**Proteins co-purifying with agglomerating versus wild-type YFP-1POK in budding yeast**

Point mutations can make a folded homo-oligomer polymerize into long filaments, called agglomerates, without unfolding. Yeast expressing YFP fused to either wild-type 1POK or an agglomerate-forming 1POK mutant were lysed, the YFP tag was pulled down, and bound proteins were identified by mass spectrometry. The comparison asks whether the filament-forming version recruits different cellular partners, such as chaperones.

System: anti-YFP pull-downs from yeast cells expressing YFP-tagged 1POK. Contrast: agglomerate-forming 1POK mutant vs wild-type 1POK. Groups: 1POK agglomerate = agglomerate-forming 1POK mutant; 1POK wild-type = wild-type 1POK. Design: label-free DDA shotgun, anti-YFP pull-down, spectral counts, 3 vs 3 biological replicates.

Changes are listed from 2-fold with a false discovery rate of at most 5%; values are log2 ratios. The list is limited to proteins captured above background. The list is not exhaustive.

Of 2006 proteins tested, none was higher and 1 lower in “1POK agglomerate” than in “1POK wild-type”.

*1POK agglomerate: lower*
symbol	description	log2 fold change	replicates agreeing	q
SSA1	Heat shock protein SSA1	-2.7	3/3	0.0006

The Hsp70 chaperone SSA1 co-purifies less with the agglomerating mutant than with the wild-type fusion. This fits the idea that filaments of folded subunits are not treated as misfolded by the chaperone machinery.